# AMP deaminase (ampd2a), Danio rerio [A0A8M1REB8]

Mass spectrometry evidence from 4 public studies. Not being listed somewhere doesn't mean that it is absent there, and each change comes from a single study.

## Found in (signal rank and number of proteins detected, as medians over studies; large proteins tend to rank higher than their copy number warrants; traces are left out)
liver — #1500 of 5200 (1 study)
eye — #1400 of 2700 (1 study)
PAC2 cells — #2400 of 6400 (1 study)
embryo — #4200 of 7700 (1 study)

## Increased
zebrafish PAC2 embryonic cell line cultured cells; day 28 (late stationary phase) vs day 4 (early exponential phase): 2.2-fold (n=3)
zebrafish PAC2 embryonic cell line cultured cells; day 18 (early stationary phase) vs day 7 (mid-exponential phase): 1.8-fold (n=3)